== PA3623 Lipoprotein NlpD/LppB homolog, Pseudomonas aeruginosa [P45682] ==

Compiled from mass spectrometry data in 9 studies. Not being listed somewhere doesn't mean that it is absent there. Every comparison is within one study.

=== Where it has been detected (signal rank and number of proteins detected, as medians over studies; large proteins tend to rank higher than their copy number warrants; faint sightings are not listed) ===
cultured cells (Pseudomonas aeruginosa with Pseudomonas phage phiKZ): rank 1800 of 3300 (1 study)
cultured cells (Pseudomonas aeruginosa with Pseudomonas phage WCHPA-P1): rank 1900 of 3400 (1 study)
cultured cells: rank 2100 of 3500 (6 studies, 1400 to 2500)
intracellular in epithelial cells (Pseudomonas aeruginosa with Homo sapiens): rank 2900 of 4200 (1 study)

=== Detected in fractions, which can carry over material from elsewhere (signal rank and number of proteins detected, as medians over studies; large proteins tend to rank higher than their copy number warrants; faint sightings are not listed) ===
cultured cells, extracellular vesicles: rank 270 of 1500 (2 studies, 100 to 450)

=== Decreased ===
hydrogen peroxide (2 h) vs untreated 2 h control, in Pseudomonas aeruginosa clinical isolate LESB58 grown in cation-adjusted Mueller-Hinton broth: 2.4x (n=4)